Oryza sativa NCL1, Sodium/calcium exchanger NCL1

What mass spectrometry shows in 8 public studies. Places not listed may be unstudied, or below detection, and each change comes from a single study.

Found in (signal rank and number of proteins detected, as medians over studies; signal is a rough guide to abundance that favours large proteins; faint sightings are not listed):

- shoot  #1200 of 4300 (1 study)
- shoot (Oryza sativa with Rhizoctonia solani)  #1200 of 4300 (1 study)
- leaf  #1800 of 6800 (6 studies, 780 to 4600)
- leaf (Oryza sativa with Magnaporthe oryzae)  #1200 of 2300 (1 study)

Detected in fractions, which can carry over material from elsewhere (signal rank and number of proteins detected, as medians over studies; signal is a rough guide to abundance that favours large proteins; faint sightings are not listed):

- shoot, extracellular vesicles (Oryza sativa with Rhizoctonia solani)  #700 of 3300 (1 study)
- shoot, extracellular vesicles  #770 of 3900 (1 study)

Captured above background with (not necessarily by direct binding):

- pull-downs from native extracts of 2-week-old rice seedlings | pull-down from GPX1-overexpressing line vs wild type | 5.4x (n=3)

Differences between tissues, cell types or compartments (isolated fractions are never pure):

- Oryza sativa | seed vs leaf | 15x lower (n=3)